# Sus scrofa CASP3, Caspase-3 [Q95ND5]

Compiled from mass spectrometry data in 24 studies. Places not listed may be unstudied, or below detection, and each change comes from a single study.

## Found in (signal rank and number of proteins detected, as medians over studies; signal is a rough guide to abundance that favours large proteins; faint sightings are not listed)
- jejunum — no. 140 of 3500 (1 study)
- ileum — no. 320 of 3300 (1 study)
- pancreatic ductal organoids — no. 560 of 8300 (1 study)
- jejunum — no. 220 of 1300 (1 study)
- liver — no. 710 of 5600 (1 study)
- muscle satellite cells — no. 650 of 2700 (1 study)
- jejunum (Sus scrofa domesticus with Porcine epidemic diarrhea virus) — no. 450 of 1300 (1 study)
- lung — no. 920 of 4600 (1 study)
- pancreas — no. 1100 of 6500 (2 studies, 720 to 1500)
- duodenum — no. 910 of 3500 (1 study)
- distal colon — no. 870 of 3200 (1 study)
- IPEC-J2 cells — no. 780 of 2000 (1 study)
- peripheral blood mononuclear cells — no. 920 of 2800 (1 study)
- IPEC-J2 cells (Sus scrofa with Salmonella enterica) — no. 820 of 2100 (1 study)
- blood plasma — no. 580 of 1000 (1 study)
- stomach fundus — no. 900 of 2400 (1 study)
- endometrium — no. 1400 of 5100 (1 study)
- heart left ventricle — no. 1200 of 3500 (1 study)
- stomach pylorus — no. 1200 of 3000 (1 study)
- left ventricle — no. 1700 of 5000 (1 study)
- artery — no. 1100 of 2100 (1 study)
- lung — no. 1600 of 4200 (2 studies)
- lung lower lobe — no. 1400 of 3200 (1 study)
- airway leukocytes — no. 1300 of 2400 (1 study)
- lung upper lobe — no. 1400 of 2900 (1 study)
- pituitary gland — no. 2300 of 6400 (1 study)
- right ventricle — no. 2100 of 5000 (1 study)
- longissimus dorsi muscle — no. 2100 of 5100 (1 study)
- breast — no. 1400 of 2200 (1 study)
- kidney — no. 1900 of 3300 (1 study)
- left atrium — no. 2400 of 5200 (1 study)
- right atrium — no. 2400 of 5200 (1 study)
- anterior pituitary cells — no. 3000 of 6400 (1 study)
- cecum — no. 2500 of 3500 (1 study)

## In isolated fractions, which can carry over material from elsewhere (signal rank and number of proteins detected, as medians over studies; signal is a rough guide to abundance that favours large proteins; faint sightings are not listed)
- small intestine, decellularized extracellular matrix — no. 170 of 730 (1 study)

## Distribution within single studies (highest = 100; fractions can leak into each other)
- jejunum 100, distal colon 60, proximal colon 51

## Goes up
- skeletal muscle (tibialis cranialis) of 3.5-month-old pigs; Duchenne muscular dystrophy model (DMD exon 52 deletion) vs wild type: 1.8× (n=3)

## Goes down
- jejunum of 7-day-old piglets; PEDV infection vs uninfected control: 2.6× (n=7)
- longissimus dorsi muscle of large-body Lijiang pigs; 6 months vs 0 months old, large-body Lijiang pigs: 2.2× (n=3)

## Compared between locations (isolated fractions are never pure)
- gastrointestinal mucus of adult pig; jejunum vs proximal colon: 2× higher (n=3)